== MCRIP1 Isoform of F6RPY6, MAPK regulated corepressor interacting protein 1 in Equus caballus [A0A3Q2HR19] ==

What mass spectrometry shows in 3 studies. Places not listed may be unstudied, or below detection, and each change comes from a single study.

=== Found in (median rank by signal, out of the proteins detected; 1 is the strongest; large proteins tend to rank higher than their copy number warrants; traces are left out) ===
left atrium: no. 1700 of 2800 (2 studies, 1400 to 2000)
superficial digital flexor tendon: no. 2500 of 4600 (1 study)
right atrium: no. 2000 of 3000 (1 study)
deep digital flexor tendon: no. 2600 of 3900 (1 study)